DECR1 (2,4-dienoyl-CoA reductase [(3E)-enoyl-CoA-producing], mitochondrial), Macaca mulatta

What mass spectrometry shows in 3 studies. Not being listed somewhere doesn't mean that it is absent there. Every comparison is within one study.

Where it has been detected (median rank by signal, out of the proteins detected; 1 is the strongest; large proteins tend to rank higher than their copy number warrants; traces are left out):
- kidney [no. 60 of 5900 (1 study)]
- liver [no. 59 of 4900 (1 study)]
- adrenal gland [no. 75 of 7100 (1 study)]
- heart [no. 100 of 3300 (1 study)]
- thymus [no. 150 of 6800 (1 study)]
- pancreas [no. 210 of 5300 (1 study)]
- pituitary gland [no. 400 of 7200 (1 study)]
- stomach [no. 400 of 6600 (1 study)]
- skeletal muscle [no. 220 of 2000 (1 study)]
- thyroid gland [no. 360 of 5000 (1 study)]
- cecum [no. 430 of 6500 (1 study)]
- ovary [no. 350 of 4400 (1 study)]
- duodenum [no. 440 of 5900 (1 study)]
- facial skin [no. 340 of 3400 (1 study)]
- skin of back [no. 450 of 5300 (1 study)]
- carotid artery [no. 420 of 4500 (1 study)]
- lung [no. 520 of 6200 (1 study)]
- fallopian tube [no. 560 of 6400 (1 study)]
- spleen [no. 600 of 6400 (1 study)]
- hippocampus [no. 620 of 5800 (1 study)]
- ileocecum [no. 630 of 5300 (1 study)]
- hypothalamus [no. 680 of 6100 (1 study)]
- superior temporal gyrus [no. 700 of 6000 (1 study)]
- supramarginal gyrus [no. 730 of 6200 (1 study)]
- uterus [no. 650 of 4800 (1 study)]
- frontal pole [no. 730 of 6000 (1 study)]
- entorhinal cortex [no. 360 of 1300 (1 study)]
- primary visual cortex [no. 360 of 1200 (1 study)]
- aortic arch [no. 740 of 4800 (1 study)]
- femoral artery [no. 630 of 3500 (1 study)]
- femoral vein [no. 770 of 3300 (1 study)]
- dorsolateral prefrontal cortex [no. 580 of 1100 (1 study)]
- seminal plasma [no. 940 of 1600 (1 study)]